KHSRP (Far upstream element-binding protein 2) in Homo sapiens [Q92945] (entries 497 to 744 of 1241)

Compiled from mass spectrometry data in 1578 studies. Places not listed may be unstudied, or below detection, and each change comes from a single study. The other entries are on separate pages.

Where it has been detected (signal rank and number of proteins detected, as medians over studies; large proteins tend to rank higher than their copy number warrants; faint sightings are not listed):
differentiated SH-SY5Y cells [no. 220 of 1300 (1 study)]
BT-20 cells [no. 470 of 6000 (2 studies, 190 to 740)]
pancreatic β-like cell spheroids [no. 290 of 2400 (1 study)]
cervical squamous cell carcinoma cells [no. 480 of 6300 (1 study)]
NCI-H2030 cells [no. 460 of 5600 (2 studies, 350 to 570)]
mature monocyte-derived dendritic cells [no. 380 of 3800 (1 study)]
HGEK-16 gingival keratinocytes (Homo sapiens with Aggregatibacter actinomycetemcomitans) [no. 350 of 3300 (1 study)]
dermal lymphatic endothelial cells [no. 420 of 4600 (1 study)]
JHOC-5 cells [no. 510 of 6900 (2 studies, 450 to 580)]
Huh1 cells [no. 480 of 5900 (2 studies, 280 to 670)]
Calu-3 cells [no. 540 of 7400 (2 studies, 410 to 670)]
SQ20B cells [no. 360 of 3200 (1 study)]
H226 cells [no. 350 of 3100 (1 study)]
cultured breast cell line [no. 520 of 6900 (1 study)]
RPE1 cells [no. 350 of 3000 (5 studies, 260 to 600)]
lung adenocarcinoma cells [no. 470 of 5600 (3 studies, 47 to 620)]
MKN cells [no. 300 of 2200 (1 study)]
blood outgrowth endothelial cells [no. 580 of 8300 (1 study)]
prostate cancer organoids [no. 530 of 7100 (1 study)]
SK-N-BE(2)-C cells [no. 440 of 4700 (1 study)]
KM12SM cells [no. 520 of 6700 (1 study)]
NCI-H838 cells [no. 360 of 3100 (1 study)]
LN-18 cells [no. 310 of 2300 (1 study)]
outer foreskin [no. 160 of 600 (1 study)]
glioblastoma [no. 380 of 3400 (8 studies, middle half 300 to 490)]
MRC-5 cells (Homo sapiens with Simian adenovirus Y25 with Severe acute respiratory syndrome coronavirus 2) [no. 500 of 5900 (1 study)]
gingival epithelial cells [no. 220 of 1100 (1 study)]
monocyte-derived dendritic cells [no. 300 of 2100 (1 study)]
SiHa cells [no. 250 of 1400 (1 study)]
iPSC-derived midbrain dopaminergic neurons [no. 540 of 6800 (2 studies, 510 to 580)]
BE(2)-C cells [no. 490 of 5400 (2 studies, 420 to 550)]
A549-ACE2 cells [no. 500 of 5700 (3 studies, 230 to 1100)]
ovarian tumor [no. 570 of 7300 (3 studies, 220 to 800)]
N/TERT keratinocytes [no. 460 of 4700 (1 study)]
BT12 cells [no. 320 of 2400 (1 study)]
Calu-3 cells (Homo sapiens with Severe acute respiratory syndrome coronavirus 2) [no. 580 of 7400 (4 studies, 430 to 810)]
LUHMES cells [no. 460 of 4700 (2 studies, 240 to 680)]
exocrine pancreas [no. 510 of 5800 (2 studies, 340 to 680)]
BEAS-2B cells [no. 340 of 2500 (3 studies, 260 to 460)]
cortical neurons [no. 320 of 2200 (1 study)]
cancer-associated fibroblasts [no. 560 of 6700 (2 studies, 350 to 760)]
lung tumor [no. 470 of 4700 (5 studies, 260 to 560)]
colorectal cancer organoids [no. 460 of 4600 (4 studies, 330 to 830)]
A549-ACE2 cells (Homo sapiens with Severe acute respiratory syndrome coronavirus 2) [no. 520 of 5700 (3 studies, 230 to 1100)]
gingival fibroblasts (Homo sapiens with Human alphaherpesvirus 1) [no. 490 of 5200 (1 study)]
KM12C cells [no. 560 of 6800 (1 study)]
A549-ACE2 cells (Homo sapiens with Severe acute respiratory syndrome-related coronavirus) [no. 520 of 5700 (1 study)]
inner foreskin [no. 170 of 580 (1 study)]
dental pulp stem cells [no. 460 of 4400 (1 study)]
Caki-2 cells [no. 400 of 3300 (1 study)]
prefrontal cortex [no. 490 of 5100 (2 studies, 350 to 640)]
HPAC cells [no. 340 of 2400 (3 studies, 330 to 530)]
hepatic stellate cells [no. 560 of 6400 (1 study)]
granulosa cells [no. 440 of 4000 (4 studies, 340 to 1000)]
synovial fibroblasts [no. 450 of 4100 (2 studies, 180 to 710)]
AGS cells [no. 510 of 5300 (3 studies, 480 to 560)]
pancreatic tumor [no. 500 of 5100 (4 studies, 450 to 790)]
Capan-2 cells [no. 350 of 2400 (3 studies, 310 to 480)]
hCMEC/D3 cells [no. 520 of 5500 (2 studies, 300 to 750)]
T47D cells [no. 460 of 4300 (8 studies, middle half 410 to 480)]
monocyte-derived mature dendritic cells [no. 440 of 3900 (1 study)]
MCF10A cells [no. 420 of 3400 (11 studies, middle half 340 to 550)]
HFF-1 cells [no. 490 of 4700 (4 studies, 340 to 680)]
endothelial cells [no. 370 of 2700 (2 studies, 170 to 560)]
HFE cells [no. 290 of 1700 (1 study)]
ascending colon [no. 340 of 2300 (1 study)]
OE33 cells [no. 490 of 4600 (2 studies, 390 to 590)]
transplanted colon organoids [no. 500 of 4700 (1 study)]
PANC-1 and stellate cell co-culture [no. 340 of 2200 (1 study)]
SCC61 cells [no. 420 of 3300 (1 study)]
endometrial organoids [no. 240 of 1100 (1 study)]
pancreas [no. 440 of 3600 (6 studies, 160 to 710)]
mature monocyte-derived dendritic cells (Homo sapiens with human herpesvirus 1) [no. 450 of 3800 (1 study)]
liver metastasis [no. 610 of 7000 (1 study)]
mesenchymal stem cells [no. 510 of 4800 (4 studies, 250 to 1000)]
jejunal enteroids [no. 600 of 6700 (1 study)]
H441 cells [no. 640 of 7600 (3 studies, 94 to 780)]
colon submucosa/wall [no. 400 of 3000 (1 study)]
cardiac organoids [no. 540 of 5200 (2 studies, 460 to 610)]
H4 neuroglioma cells [no. 440 of 3500 (1 study)]
Hs 766T cells [no. 360 of 2400 (2 studies, 340 to 390)]
lung [no. 420 of 3200 (10 studies, middle half 390 to 590)]
testicular peritubular cells [no. 380 of 2600 (2 studies, 240 to 530)]
intrahepatic cholangiocarcinoma cell lines [no. 390 of 2700 (1 study)]
HCCLM3 cells [no. 580 of 5800 (1 study)]
NIH:OVCAR-3 cells [no. 540 of 4900 (1 study)]
craniopharyngioma [no. 460 of 3600 (1 study)]
KURAMOCHI cells [no. 550 of 5100 (1 study)]
enteroids [no. 610 of 6300 (1 study)]
dermal fibroblasts [no. 560 of 5300 (10 studies, middle half 320 to 890)]
lung microvascular endothelial cells [no. 520 of 4600 (1 study)]
CD8+ T cells [no. 380 of 2400 (4 studies, 260 to 420)]
prostate tumor xenograft [no. 300 of 1500 (1 study)]
OVSAHO cells [no. 550 of 5000 (1 study)]
786-O cells [no. 340 of 1900 (2 studies, 220 to 460)]
CuFi-5 cells [no. 470 of 3700 (1 study)]
bone marrow mesenchymal stem cells [no. 490 of 4000 (3 studies, 490 to 1100)]
bronchial epithelial cells (Homo sapiens with Severe acute respiratory syndrome-related coronavirus) [no. 580 of 5400 (1 study)]
Caki-1 cells [no. 370 of 2200 (3 studies, 160 to 370)]
B-ALL cells [no. 340 of 1800 (1 study)]
CaOV3 cells [no. 570 of 5000 (1 study)]
mature monocyte-derived dendritic cells (Homo sapiens with human herpesvirus 2) [no. 490 of 3800 (1 study)]
HFFF-TERT fibroblasts (Homo sapiens with human cytomegalovirus) [no. 610 of 5800 (1 study)]
BLM cells [no. 700 of 7700 (1 study)]
stem cell-derived cardiomyocyte aggregates [no. 500 of 4000 (1 study)]
skin-derived mast cells [no. 510 of 4100 (1 study)]
foreskin fibroblasts [no. 440 of 3000 (3 studies, 380 to 590)]
KM12 cells [no. 600 of 5500 (2 studies, 540 to 650)]
monocyte-derived mature dendritic cells (Homo sapiens with Human alphaherpesvirus 1) [no. 500 of 3900 (1 study)]
RERF-LC-KJ cells [no. 460 of 3300 (1 study)]
medial ganglionic eminence [no. 220 of 760 (1 study)]
thyroid gland [no. 510 of 4000 (3 studies, 420 to 620)]
SK-BR-3 cells [no. 610 of 5600 (3 studies, 310 to 740)]
CD4+ CAR-T cells [no. 580 of 5100 (1 study)]
teratoma [no. 480 of 3400 (1 study)]
glomeruli [no. 330 of 1600 (3 studies, 310 to 760)]
prostate tumor orthograft (Homo sapiens with Mus musculus) [no. 450 of 3000 (1 study)]
OSU-CLL cells [no. 240 of 840 (1 study)]
paraganglioma [no. 490 of 3500 (1 study)]
striatum [no. 240 of 840 (1 study)]
iPSC-derived neurons [no. 680 of 6800 (6 studies, 300 to 1200)]
pancreatic cancer cells [no. 670 of 6300 (3 studies, 160 to 710)]
chorionic villus [no. 220 of 680 (1 study)]
bronchial epithelial cells (Homo sapiens with Severe acute respiratory syndrome coronavirus 2) [no. 620 of 5400 (1 study)]
skull bone marrow [no. 560 of 4300 (1 study)]
monocyte-derived mature dendritic cells (Homo sapiens with Human alphaherpesvirus 2) [no. 530 of 3900 (1 study)]
CFPAC-1 cells [no. 400 of 2200 (2 studies, 370 to 420)]
pancreatic tumor epithelium [no. 480 of 3200 (1 study)]
embryo [no. 300 of 1200 (1 study)]
patient-derived tumoroids [no. 700 of 6600 (1 study)]
HPAF-II cells [no. 450 of 2700 (3 studies, 420 to 480)]
JSQ-3 cells [no. 490 of 3300 (1 study)]
bone marrow plasma cells [no. 610 of 4900 (2 studies, 390 to 820)]
intestinal organoid monolayers (Homo sapiens with microbial community) [no. 690 of 6300 (1 study)]
KGN cells [no. 560 of 4100 (3 studies, 490 to 560)]
MRC-5 cells [no. 520 of 3500 (3 studies, 400 to 660)]
meibomian gland carcinoma cells [no. 540 of 3800 (1 study)]
air-liquid interface bronchial epithelial cultures (Homo sapiens with Rhinovirus C) [no. 380 of 1900 (1 study)]
intestine [no. 430 of 2400 (2 studies, 410 to 440)]
tonsil [no. 530 of 3600 (2 studies, 450 to 610)]
iPSC-derived astrocytes [no. 730 of 6800 (4 studies, 310 to 1400)]
osteoblasts [no. 750 of 7100 (1 study)]
alveoli [no. 340 of 1400 (1 study)]
NCI-H1650 cells [no. 520 of 3300 (1 study)]
kidney cortex [no. 500 of 3100 (3 studies, 280 to 870)]
maternal-fetal contact region [no. 310 of 1200 (1 study)]
SNU-387 cells [no. 720 of 6300 (2 studies, 480 to 960)]
bronchial epithelial cells [no. 550 of 3700 (3 studies, 390 to 710)]
cerebellum [no. 560 of 3700 (5 studies, 270 to 1400)]
lateral ganglionic eminence [no. 250 of 770 (1 study)]
oral squamous cell carcinoma [no. 610 of 4600 (1 study)]
HCC827 cells [no. 610 of 4500 (2 studies, 330 to 900)]
epithelial cells [no. 490 of 2900 (1 study)]
cerebellar cortex [no. 310 of 1100 (2 studies, 260 to 360)]
microglia [no. 780 of 7200 (1 study)]
cytotrophoblast progenitor cells [no. 490 of 2900 (1 study)]
epidermis of skin equivalent [no. 560 of 3700 (1 study)]
premotor cortex [no. 560 of 3700 (1 study)]
Huh-7 Lunet cells [no. 480 of 2700 (1 study)]
breast [no. 440 of 2300 (6 studies, 300 to 740)]
iPSC-derived microglia [no. 650 of 4800 (4 studies, 240 to 860)]
esophagus [no. 550 of 3400 (5 studies, 310 to 680)]
decidua [no. 410 of 1900 (1 study)]
myoblasts [no. 490 of 2700 (2 studies, 220 to 750)]
uterine fluid [no. 460 of 2400 (1 study)]
OE19 cells [no. 540 of 3200 (1 study)]
Huh7 cells (Homo sapiens with Dengue virus) [no. 400 of 1800 (1 study)]
synovial membrane [no. 790 of 7000 (1 study)]
OKF6/TERT1 cells [no. 610 of 4100 (1 study)]
breast lobules [no. 280 of 900 (1 study)]
SCC-25 cells [no. 540 of 3300 (1 study)]
ERα-CALUX cells [no. 660 of 4700 (1 study)]
colorectal tumor [no. 610 of 4000 (5 studies, 350 to 1100)]
internal thoracic artery endothelial cells [no. 530 of 3000 (1 study)]
colon mucosa [no. 590 of 3700 (4 studies, 370 to 780)]
brain [no. 670 of 4700 (5 studies, 370 to 970)]
WM989-A6-G3 cells [no. 170 of 280 (1 study)]
mammary epithelial and breast cancer cell lines [no. 650 of 4300 (1 study)]
dorsal subventricular zone [no. 280 of 770 (1 study)]
coronary artery endothelial cells [no. 630 of 3900 (4 studies, 470 to 690)]
keratinocytes [no. 650 of 4100 (6 studies, 300 to 840)]
SK-HEP-1 cells [no. 620 of 3600 (1 study)]
bone marrow mesenchymal stromal cells [no. 710 of 4800 (2 studies, 580 to 850)]
blastocyst [no. 780 of 5800 (1 study)]
colon [no. 680 of 4300 (9 studies, middle half 480 to 1000)]
proximal colon [no. 400 of 1600 (1 study)]
iris [no. 540 of 2800 (1 study)]
monocyte-derived macrophages [no. 650 of 3900 (10 studies, middle half 430 to 830)]
C3A cells [no. 610 of 3400 (1 study)]
distal colon [no. 420 of 1600 (1 study)]
cerebellar white matter [no. 320 of 890 (1 study)]
dermis [no. 510 of 2300 (3 studies, 270 to 630)]
gastric tumor tissue immune cells [no. 430 of 1600 (1 study)]
intervertebral disc (Homo sapiens with Mycobacterium tuberculosis) [no. 400 of 1400 (1 study)]
oral squamous cell carcinoma tissue [no. 450 of 1700 (1 study)]
Tig120 fibroblasts [no. 640 of 3500 (1 study)]
HLE-B3 cells [no. 740 of 4600 (1 study)]
HCC1937 cells [no. 700 of 4100 (1 study)]
kidney tubulointerstitium [no. 900 of 6800 (1 study)]
pancreatic ductal adenocarcinoma xenograft (Homo sapiens with Mus musculus) [no. 580 of 2800 (1 study)]
high-grade glioma [no. 650 of 3500 (2 studies, 290 to 1000)]
IMR-90 cells [no. 950 of 7500 (1 study)]
ileum [no. 660 of 3500 (1 study)]
ovary [no. 660 of 3600 (2 studies, 410 to 920)]
jejunal mucosa [no. 880 of 6400 (1 study)]
adipose-derived stem cells [no. 620 of 3100 (1 study)]
iPSC-derived macrophages [no. 760 of 4500 (4 studies, 620 to 2900)]
monocytes (Homo sapiens with Zika virus) [no. 610 of 2800 (1 study)]
fibroblastic foci [no. 510 of 2000 (2 studies, 480 to 540)]
terminal ileum [no. 450 of 1500 (1 study)]
LS174T cells [no. 790 of 4700 (2 studies, 180 to 1400)]
Huh7 cells (Homo sapiens with Zika virus) [no. 490 of 1800 (1 study)]
MDA-MB-436 cells [no. 470 of 1600 (1 study)]
brown adipocytes [no. 640 of 3100 (1 study)]
pheochromocytoma cells [no. 700 of 3600 (1 study)]
articular chondrocytes [no. 1000 of 7200 (1 study)]
menstrual blood-derived mesenchymal stem cells [no. 420 of 1300 (1 study)]
ileal surface epithelium [no. 380 of 1100 (1 study)]
pancreatic stellate cells [no. 600 of 2600 (2 studies, 350 to 860)]
QH cells [no. 700 of 3500 (1 study)]
vertebra [no. 890 of 5700 (1 study)]
HCC38 cells [no. 360 of 960 (1 study)]
rectal cancer [no. 740 of 4000 (1 study)]
epidermal keratinocytes [no. 600 of 2600 (2 studies, 370 to 820)]
blood neutrophils [no. 730 of 3800 (9 studies, middle half 640 to 920)]
RD cells (Homo sapiens with Enterovirus A71) [no. 600 of 2600 (1 study)]
glomerulus [no. 510 of 1800 (4 studies, 440 to 780)]
NUGC cells [no. 560 of 2200 (1 study)]
colon goblet cells [no. 980 of 6800 (1 study)]
iPSC-derived cortical neurons [no. 880 of 5500 (2 studies, 170 to 1600)]
skin organoid epidermis [no. 1000 of 7100 (1 study)]
anus [no. 600 of 2600 (1 study)]
small intestine epithelium [no. 360 of 890 (1 study)]
HFF-1 cells (Homo sapiens with Monkeypox virus) [no. 660 of 3000 (1 study)]
dorsolateral prefrontal cortex [no. 640 of 2800 (1 study)]
alveolar type 2 epithelial cells [no. 620 of 2600 (1 study)]
prostate [no. 610 of 2500 (3 studies, 560 to 610)]
aortic valve [no. 750 of 3800 (1 study)]
skin [no. 550 of 2000 (13 studies, middle half 340 to 680)]
triple-negative breast cancer cells [no. 590 of 2300 (1 study)]
jejunal enterocytes [no. 990 of 6200 (1 study)]
myotubes [no. 640 of 2500 (3 studies, 160 to 1000)]
entorhinal cortex [no. 880 of 4800 (1 study)]
bronchoalveolar lavage fluid [no. 560 of 2000 (3 studies, 430 to 1100)]
myoblasts (Homo sapiens with Zika virus) [no. 730 of 3300 (1 study)]
spinal cord [no. 360 of 820 (1 study)]
exocrine pancreas parenchyma [no. 630 of 2500 (1 study)]
head and neck squamous cell carcinoma tumor [no. 1200 of 9200 (1 study)]